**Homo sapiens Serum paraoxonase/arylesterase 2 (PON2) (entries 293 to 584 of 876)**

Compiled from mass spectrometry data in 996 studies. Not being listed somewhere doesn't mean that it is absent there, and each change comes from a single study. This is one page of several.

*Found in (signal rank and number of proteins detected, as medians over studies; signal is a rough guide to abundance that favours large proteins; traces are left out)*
fibroblasts (Homo sapiens with human cytomegalovirus)	#2000 of 6600 (1 study)
pericytes (Homo sapiens with Severe acute respiratory syndrome coronavirus 2)	#2000 of 6500 (1 study)
iPSC-derived microglia	#2000 of 6700 (2 studies, 1900 to 2000)
T-REx-293 cells	#2300 of 8900 (1 study)
rectal cancer	#1500 of 4000 (1 study)
endothelial cells	#1600 of 4300 (1 study)
brown adipocytes	#1400 of 3100 (1 study)
pericytes (Homo sapiens with Human immunodeficiency virus 1 with Severe acute respiratory syndrome coronavirus 2)	#2000 of 6500 (1 study)
tonsil	#1700 of 5000 (1 study)
SW1710 cells	#1200 of 2500 (1 study)
BLM cells	#2200 of 7700 (1 study)
left ventricle myocardium	#1300 of 2700 (1 study)
breast	#1700 of 5000 (2 studies, 1400 to 2100)
iPSC-derived neuronal cells	#2200 of 7600 (1 study)
EA.hy926 cells	#2200 of 7900 (2 studies, 2000 to 2400)
olfactory neuroepithelial cells	#1300 of 2900 (1 study)
breast tumor	#1600 of 4100 (7 studies, 970 to 4500)
occipital artery	#1600 of 4200 (1 study)
iPSC-derived neural cells	#2300 of 8300 (1 study)
RPE1 cells	#1700 of 4600 (3 studies, 1200 to 1900)
ARPE-19 cells	#2300 of 8300 (1 study)
SNU-387 cells	#2000 of 6300 (2 studies, 1900 to 2100)
T47D cells	#1700 of 4700 (6 studies, 960 to 3700)
limbal epithelial stem cells	#1600 of 4100 (1 study)
medulloblastoma tumor	#2300 of 8300 (1 study)
cancer-associated fibroblasts	#2100 of 6700 (2 studies, 1500 to 2600)
OKF6/TERT1 cells	#1600 of 4100 (1 study)
iPSC-derived cardiac cells	#2100 of 6800 (1 study)
dermal microvascular endothelial cells	#2100 of 6700 (2 studies, 1700 to 2400)
thyroid gland	#1600 of 4100 (2 studies, 1300 to 1900)
pancreatic stellate cells	#1600 of 4200 (1 study)
jejunal mucosa	#2000 of 6400 (1 study)
Panc 10.05 cells	#1900 of 5500 (1 study)
meibomian gland carcinoma cells	#1600 of 3800 (1 study)
frontal cortex	#1600 of 3900 (4 studies, 600 to 3200)
RKO cells	#1900 of 5200 (7 studies, 1200 to 2800)
SW480 cells	#2100 of 6700 (8 studies, middle half 1600 to 2900)
HT-1080 cells	#1800 of 5000 (5 studies, 1400 to 2800)
epithelium overlying fibroblastic foci	#1300 of 2500 (1 study)
RT-112 cells	#1300 of 2600 (1 study)
LN-229 cells	#1400 of 2900 (1 study)
HPAC cells	#1700 of 4300 (2 studies, 1300 to 2100)
glomeruli	#1600 of 4000 (2 studies, 1300 to 2000)
monocyte-derived mature dendritic cells (Homo sapiens with Human alphaherpesvirus 2)	#1600 of 3900 (1 study)
bone marrow mesenchymal progenitor cells	#1500 of 3500 (1 study)
iPSC-derived neurons	#2300 of 7500 (4 studies, 1300 to 5200)
UPMD2 cells	#1500 of 3200 (1 study)
prostate cancer cells	#2400 of 8400 (2 studies, 1400 to 3400)
SK-N-SH cells	#1500 of 3300 (1 study)
colon organoids	#1900 of 5400 (2 studies, 1400 to 2500)
Caki-1 cells	#1300 of 2300 (2 studies, 770 to 1800)
HT-29 cells	#2300 of 7500 (5 studies, 1700 to 3000)
parietal cortex	#1600 of 3700 (1 study)
urothelial tumor cells	#1600 of 3700 (1 study)
92-1 cells	#1500 of 2900 (1 study)
SNU-423 cells	#2200 of 6600 (1 study)
Hs 766T cells	#1400 of 2700 (1 study)
HPNE cells	#1900 of 4900 (1 study)
iPSC-derived midbrain dopaminergic neurons	#2200 of 6800 (2 studies)
KM12L4a cells	#2000 of 5600 (1 study)
HEK293A cells	#1800 of 4400 (1 study)
colon mucosa	#1700 of 3700 (4 studies, 1500 to 1900)
PNT1A cells	#2000 of 5300 (1 study)
synovial fibroblasts	#2100 of 6000 (1 study)
articular chondrocytes	#2300 of 7200 (1 study)
medulloblastoma	#2400 of 7700 (2 studies, 2200 to 2500)
SK-N-SH cells (Homo sapiens with Japanese encephalitis virus)	#1500 of 3200 (1 study)
HFFF2 cells (Homo sapiens with Human betaherpesvirus 5)	#2300 of 6800 (1 study)
LPS141 cells	#2200 of 6600 (1 study)
induced pluripotent stem cells	#2400 of 7900 (11 studies, middle half 2200 to 3900)
HFFF2 cells	#2300 of 6700 (1 study)
podocytes	#1400 of 2700 (2 studies, 1100 to 1800)
VL-17A cells	#2200 of 6100 (1 study)
NB1 cells	#2500 of 8300 (2 studies, 2500 to 2600)
ECRF24 cells	#1600 of 3300 (1 study)
skin	#1700 of 3700 (3 studies, 1200 to 3300)
RD cells (Homo sapiens with Enterovirus A71)	#1400 of 2600 (1 study)
OVSAHO cells	#2000 of 5000 (1 study)
BT12 cells	#1400 of 2400 (1 study)
U2OS cells	#2200 of 5900 (16 studies, middle half 1500 to 2500)
dental pulp stem cells	#1900 of 4400 (1 study)
Huh7 xenograft tumor (Homo sapiens with Mus musculus)	#1900 of 4400 (1 study)
lymph node	#1300 of 2000 (1 study)
HCT116 cells	#2200 of 5800 (27 studies, middle half 1900 to 3100)
DU145 cells	#2200 of 6200 (2 studies, 640 to 3800)
stem cell-derived islets	#2000 of 4700 (1 study)
alveolar type 2 epithelial cells	#1500 of 2600 (1 study)
KYSE-270 cells	#2600 of 8300 (1 study)
SK-OV-3 cells	#2000 of 4800 (3 studies, 2000 to 3100)
SK-N-SH cells (Homo sapiens with West Nile virus)	#1600 of 3200 (1 study)
iPSC-derived cortical neurons	#2200 of 5500 (2 studies, 1100 to 3200)
OVCAR-8 cells	#2300 of 6000 (1 study)
neuroepithelial stem cells	#1700 of 3200 (1 study)
AGS cells	#2100 of 5300 (3 studies, 2100 to 2200)
left atrium	#2100 of 5300 (1 study)
MCF-7 cells	#2400 of 6400 (21 studies, middle half 1900 to 3300)
OV81.2 cells	#2500 of 7200 (1 study)
HFFF-TERT fibroblasts (Homo sapiens with human cytomegalovirus)	#2200 of 5800 (1 study)
A375 cells	#2300 of 6000 (13 studies, middle half 2100 to 3100)
epidermis	#1300 of 1900 (1 study)
prostate cancer organoids	#2500 of 7100 (1 study)
HFF cells infected with parasites (Toxoplasma gondii with Homo sapiens)	#1900 of 4000 (1 study)
SGBS preadipocytes	#1500 of 2600 (1 study)
Capan-2 cells	#1800 of 3700 (2 studies, 1400 to 2200)
NUGC cells	#1400 of 2200 (1 study)
Tig120 fibroblasts	#1700 of 3500 (1 study)
pancreatic ductal adenocarcinoma xenograft (Homo sapiens with Mus musculus)	#1600 of 2800 (1 study)
RPTEC/TERT1 cells	#1700 of 3300 (2 studies, 1600 to 1800)
mature monocyte-derived dendritic cells	#1800 of 3800 (1 study)
colon	#2000 of 4300 (4 studies, 1400 to 2200)
retinal pigment epithelium	#2500 of 7100 (1 study)
SW48 cells	#1800 of 3400 (1 study)
HCC1937 cells	#1900 of 4100 (1 study)
pancreas	#2400 of 6300 (2 studies, 2000 to 2800)
HK-2 cells (Homo sapiens with Severe acute respiratory syndrome coronavirus 2)	#2000 of 4300 (1 study)
HaCaT cells	#2900 of 9000 (2 studies, 2500 to 3200)
infrarenal aorta	#1500 of 2300 (1 study)
cortical organoids	#2100 of 4900 (4 studies, 1500 to 3200)
stem cell-derived cardiomyocyte aggregates	#1900 of 4000 (1 study)
HBEC3-KT cells	#2100 of 4600 (1 study)
colon goblet cells	#2500 of 6800 (1 study)
cytotrophoblast progenitor cells	#1700 of 2900 (1 study)
placental villi (Homo sapiens with Zika virus)	#1800 of 3200 (1 study)
brainstem organoids	#1700 of 3000 (1 study)
foreskin fibroblasts	#1700 of 3000 (3 studies, 940 to 2500)
urinary bladder	#2100 of 4600 (1 study)
giant cell tumor of bone cells	#2600 of 7000 (1 study)
meningioma	#1400 of 2100 (1 study)
ileum	#1900 of 3500 (1 study)
cortical neurons	#1500 of 2200 (1 study)
teratoma	#1800 of 3400 (1 study)
urothelial tumoroids	#1900 of 3800 (1 study)
keratinocytes	#2000 of 4200 (5 studies, 880 to 2900)
mature monocyte-derived dendritic cells (Homo sapiens with human herpesvirus 1)	#1900 of 3800 (1 study)
esophagus	#2000 of 3800 (2 studies, 930 to 3000)
VM-Cub-1 cells	#1600 of 2400 (1 study)
SH-SY5Y cells	#2800 of 7500 (12 studies, middle half 2300 to 3800)
melanoma	#2700 of 7300 (3 studies, 1700 to 3900)
adipose-derived stem cells	#1800 of 3100 (1 study)
trigeminal ganglion	#1500 of 2300 (1 study)
SCaBER cells	#2400 of 5400 (1 study)
SNU-C5 cells (Homo sapiens with Escherichia coli)	#3100 of 9100 (1 study)
HEK293 cells	#2700 of 6800 (32 studies, middle half 2000 to 3600)
induced neurons	#2800 of 7600 (3 studies, 2600 to 4600)
UM-UC-3 cells	#2100 of 4100 (2 studies, 1700 to 2400)
MEG-01 cells	#2800 of 7300 (2 studies, 2200 to 3300)
placental villi	#1800 of 3200 (1 study)
MIA PaCa-2 cells	#2500 of 6100 (7 studies, 2300 to 3400)
293T cells	#2800 of 7600 (1 study)
HEK293T cells (Homo sapiens with Severe acute respiratory syndrome coronavirus 2)	#2400 of 5200 (1 study)
midbrain organoids	#2600 of 6300 (1 study)
BT-549 cells	#2700 of 7000 (1 study)
embryoid bodies	#2200 of 4700 (1 study)
MOLT-16 cells	#1900 of 3400 (1 study)
cervical squamous cell carcinoma cells	#2600 of 6300 (1 study)
SK-MEL-147 cells	#2900 of 8000 (1 study)
A375R cells	#2500 of 5600 (1 study)
Ewing sarcoma cells	#2800 of 7300 (1 study)
pancreatic islets	#2700 of 6900 (1 study)
sonicate fluid	#1700 of 2700 (1 study)
IMR-90 cells	#2900 of 7500 (1 study)
293T cells (Homo sapiens with Severe acute respiratory syndrome coronavirus 2)	#2900 of 7600 (1 study)
osteoblasts	#2800 of 7100 (1 study)
exocrine pancreas	#2500 of 5800 (2 studies, 2100 to 3000)
MO3.13 cells	#1900 of 3200 (1 study)
brain organoids (Homo sapiens with Oropouche virus)	#2400 of 5200 (1 study)
SK-HEP-1 cells	#2000 of 3600 (1 study)
left ventricle	#2500 of 5600 (4 studies, 2200 to 2900)
BT-474 cells	#3000 of 7700 (2 studies, 2500 to 3400)
femoral artery	#2000 of 3600 (1 study)
neural progenitor cells	#2900 of 7300 (3 studies, 1700 to 4900)
ACH-3P cells	#1700 of 2600 (1 study)
colon cancer cells	#2600 of 6100 (1 study)
HLE-B3 cells	#2300 of 4600 (1 study)
D283 Med cells	#3300 of 9600 (1 study)
nasal epithelium ALI culture (Homo sapiens with Severe acute respiratory syndrome coronavirus 2)	#2200 of 4300 (1 study)
hippocampus	#2200 of 4100 (2 studies, 1700 to 2600)
BJ-5ta cells	#2700 of 6400 (1 study)
myocardium	#2600 of 6000 (1 study)
platelets	#2000 of 3500 (3 studies, 980 to 2500)
heart	#2000 of 3600 (2 studies, 1600 to 2500)
AC16 cells	#2800 of 6500 (2 studies, 2600 to 2900)
head and neck squamous cell carcinoma tumor	#3300 of 9200 (1 study)
kidney	#2100 of 3900 (5 studies, 1500 to 2400)
BT-20 cells	#2700 of 6000 (2 studies, 1500 to 3800)
mature monocyte-derived dendritic cells (Homo sapiens with human herpesvirus 2)	#2100 of 3800 (1 study)
SUM159PT cells	#2600 of 5600 (4 studies, 1900 to 3100)
oral squamous cell carcinoma	#2300 of 4600 (1 study)
T24 cells	#2700 of 6400 (2 studies, 2100 to 3400)
SW620 cells	#2800 of 6700 (4 studies, 1300 to 3700)
cancer cell lines	#2900 of 6900 (2 studies, 1700 to 4000)
LS174T cells	#2700 of 6000 (1 study)
SNU-C5 cells	#3100 of 8000 (1 study)
microglia	#2900 of 7200 (1 study)
A431 cells	#2700 of 6200 (4 studies, 1200 to 4300)
C-28/I2 cells	#2200 of 3800 (1 study)
interventricular septum	#2600 of 5400 (1 study)
MDA-MB-468 cells	#3300 of 8800 (2 studies, 3100 to 3400)
bone marrow mesenchymal stem cells	#2600 of 5500 (2 studies, 2300 to 2900)
heart left ventricle	#2600 of 5500 (3 studies, 1700 to 3100)
HFFF-TERT fibroblasts	#2900 of 6900 (2 studies, 2800 to 3100)
nasal epithelium ALI culture	#2300 of 4300 (1 study)
HEK293 Flp-In cells	#3300 of 8400 (1 study)
monocyte-derived macrophages	#2700 of 5700 (6 studies, 1400 to 3800)
double-positive cells	#2700 of 5800 (1 study)
MCF7 and T47D cells	#3100 of 7400 (1 study)
MM.1S cells	#3000 of 6800 (5 studies, 970 to 4300)
HFFF-TERT fibroblasts (Homo sapiens with Vaccinia virus)	#3000 of 6900 (2 studies, 2800 to 3200)
monocyte-derived mature dendritic cells (Homo sapiens with Human alphaherpesvirus 1)	#2300 of 3900 (1 study)
A673 cells	#2800 of 5900 (2 studies, 2800 to 2900)
NCI-H1650 cells	#2100 of 3300 (1 study)
right atrium	#2700 of 5200 (2 studies, 2000 to 3300)
honeycomb cyst airway	#2200 of 3500 (1 study)
NCI-H660 cells	#3600 of 9500 (1 study)
ovarian clear cell carcinoma cells	#2900 of 6100 (1 study)
tumor pericytes	#2800 of 5600 (1 study)
SiHa cells (Homo sapiens with Human papillomavirus type 16)	#2300 of 3900 (1 study)
HAP1 cells	#3100 of 7100 (10 studies, middle half 2700 to 3600)
muscle-tendon tissue	#2000 of 3000 (1 study)
OECM-1 cells	#3100 of 6700 (1 study)
AML cells	#3000 of 6300 (2 studies, 1800 to 4200)
olfactory mucosa	#2200 of 3300 (1 study)
MDA-MB-231 cells	#3000 of 6200 (11 studies, middle half 2100 to 4000)
tear fluid	#2200 of 3200 (2 studies, 2100 to 2300)
pancreatic stroma	#2800 of 5300 (1 study)
monocyte-derived mature dendritic cells	#2400 of 3900 (1 study)
HMEC-1 cells	#2200 of 3300 (1 study)
KM12SM cells	#3200 of 6700 (1 study)
HFFF-TERT fibroblasts (Homo sapiens with Human betaherpesvirus 5)	#3300 of 7000 (2 studies, 2400 to 4100)
H226 cells	#2200 of 3100 (1 study)
stratum corneum	#2300 of 3500 (1 study)
ovarian carcinoma	#2600 of 4400 (1 study)
SK-N-BE(2) cells	#3200 of 6800 (2 studies, 2700 to 3800)
HEK293T cells	#3100 of 6200 (21 studies, middle half 2300 to 3800)
MOLM-13 cells	#3400 of 7600 (2 studies, 3100 to 3800)
peripheral blood leukocytes	#2500 of 4100 (1 study)
temporal lobe	#2500 of 3800 (1 study)
kidney tubulointerstitium	#3300 of 6800 (1 study)
osteosarcoma cells	#3400 of 7100 (1 study)
OCI-AML3 cells	#2700 of 4300 (3 studies, 1600 to 4000)
exocrine pancreas parenchyma	#3100 of 5900 (1 study)
neurons	#3100 of 5800 (1 study)
jejunal enteroids	#3300 of 6700 (1 study)
RC-K8 cells	#3600 of 7800 (1 study)
HCT-15 cells	#3200 of 5900 (2 studies, 3000 to 3300)
1BR3-hTERT cells	#3600 of 7400 (1 study)
BEAS-2B cells	#3000 of 5100 (2 studies, 1600 to 4300)
occipital cortex	#2600 of 3800 (1 study)
SKM-1 cells	#3200 of 6000 (1 study)
NCI-H929 cells	#3800 of 8500 (1 study)
trophoblast stem cells	#3000 of 5200 (2 studies, 2500 to 3500)
cultured breast cell line	#3500 of 6900 (1 study)
prefrontal cortex	#3900 of 8500 (1 study)
bone marrow stromal stem cells	#2600 of 3700 (1 study)
transplanted colon organoids	#2900 of 4700 (1 study)
KM12C cells	#3500 of 6800 (1 study)
VCaP cells	#3600 of 7100 (1 study)
MelJuSo cells	#3100 of 5000 (2 studies, 2400 to 3700)
aortic smooth muscle cells	#3100 of 5300 (1 study)
THP-1 macrophages	#3200 of 5500 (3 studies, 2700 to 3500)
Ishikawa cells	#3200 of 5400 (2 studies, 2200 to 4200)
nasal mucosa	#2800 of 4000 (1 study)
pluripotent stem cells	#3300 of 5600 (1 study)
carotid atherosclerotic plaque	#2900 of 4400 (1 study)
NCI-H1568 cells	#3700 of 7200 (1 study)
Kasumi-1 cells	#3200 of 5200 (2 studies, 2700 to 3700)
pleura	#3300 of 5500 (1 study)
MV4-11 cells	#4100 of 8100 (2 studies, 3800 to 4300)
Ewing sarcoma xenograft tumors (Homo sapiens with Mus musculus)	#3400 of 5600 (1 study)
embryonic stem cells	#4100 of 8100 (4 studies, 3900 to 6100)
PSN1 cells	#4300 of 8900 (1 study)
ES-2 cells	#3200 of 4800 (1 study)
skeletal muscle	#3000 of 4400 (2 studies, 2900 to 3200)
LX-2 cells	#3900 of 7300 (2 studies, 3100 to 4700)
pancreatic cancer cells	#3900 of 7000 (2 studies, 3500 to 4200)
KG-1 cells	#3600 of 6000 (1 study)
NT2-D1 cells	#3200 of 4800 (1 study)
SW1990 cells	#3900 of 7000 (1 study)
K562 cells	#4100 of 7600 (4 studies, 3600 to 4300)
Flp-In 293 cells	#4100 of 7700 (1 study)
SKOV3-IP1 cells	#3800 of 6300 (1 study)
LNCaP AI cells	#3900 of 6700 (1 study)
TIG-3 cells	#3900 of 6700 (1 study)
HEL cells	#3600 of 5500 (1 study)
peripheral blood leukemia cells	#3700 of 5700 (2 studies, 3600 to 3700)
sperm	#4000 of 6800 (2 studies, 3200 to 4800)
THP-1 cells	#3900 of 6200 (2 studies, 3700 to 4000)
synovial membrane	#4100 of 7000 (1 study)
peripheral blood mononuclear cells	#3900 of 6300 (3 studies, 2300 to 4200)
Flp-In T-REx 293 cells	#4500 of 8300 (1 study)
stem cell-derived cerebral organoids	#3700 of 5600 (1 study)
mobilized peripheral blood CD34+ cells	#4600 of 8300 (1 study)